Abcg3l3 (ATP-binding cassette, subfamily G (WHITE), member 3-like 3) in Rattus norvegicus

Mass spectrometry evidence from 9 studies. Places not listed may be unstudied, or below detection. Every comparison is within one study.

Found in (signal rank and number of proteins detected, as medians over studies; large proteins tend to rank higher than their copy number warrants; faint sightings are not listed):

- atrial cardiomyocytes [no. 1800 of 4400 (1 study)]
- glomerulus [no. 2300 of 6200 (1 study)]
- NR8383 cells [no. 2700 of 6000 (1 study)]
- neurointermediate lobe of pituitary [no. 3600 of 7400 (2 studies, 3500 to 3700)]
- trigeminal ganglion [no. 3000 of 4800 (1 study)]
- kidney tubules [no. 3300 of 5900 (1 study)]
- left atrium [no. 3200 of 5600 (1 study)]
- right atrium [no. 3500 of 5700 (1 study)]
- left ventricle [no. 3700 of 5400 (1 study)]

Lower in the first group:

- angiotumoroid (tumor cells plus microvascular fragments) vs microvascular fragment spheroid, in angiotumoroids of primary rat breast tumor cells co-cultured with adipose-derived microvascular fragments in low-attachment culture vs spheroids of rat adipose-derived microvascular fragments grown in low-attachment culture: 1.8-fold (n=4)
- 3 days of differentiation vs undifferentiated myoblasts, in membrane-enriched fraction of rat L6 myoblast cell line differentiated into myotubes: 1.5-fold (n=3)
- 7-day myotubes vs undifferentiated myoblasts, in membrane-enriched fraction of rat L6 myoblast cell line differentiated into myotubes: 2-fold (n=3)

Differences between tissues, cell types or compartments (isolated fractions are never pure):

- tubules vs glomeruli, after ex vivo perifusion, in Rattus norvegicus: 2.3-fold lower (n=3)